Apolipoprotein Ea (apoea), Danio rerio

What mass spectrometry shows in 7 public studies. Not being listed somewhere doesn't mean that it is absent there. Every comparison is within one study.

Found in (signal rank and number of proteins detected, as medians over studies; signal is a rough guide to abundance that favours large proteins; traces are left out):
gastrointestinal tract: no. 280 of 1700 (1 study)
larval trunk: no. 670 of 5700 (1 study)
larva: no. 410 of 1300 (1 study)
atrium: no. 880 of 5300 (1 study)
heart atrium: no. 470 of 830 (1 study)
ventricle: no. 1200 of 5000 (1 study)
liver: no. 2300 of 5200 (1 study)
eye: no. 1900 of 2700 (1 study)